Nme9 (Thioredoxin domain-containing protein 6) in Mus musculus

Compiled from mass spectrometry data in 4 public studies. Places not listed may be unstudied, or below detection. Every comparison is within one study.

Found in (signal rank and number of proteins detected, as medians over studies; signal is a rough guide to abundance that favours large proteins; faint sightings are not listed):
- alveolar type 2 cells: rank 1900 of 3700 (1 study)
- astrocytes: rank 3800 of 6200 (1 study)
- forebrain: rank 4400 of 7600 (1 study)
- brain endothelial cells: rank 5000 of 7200 (1 study)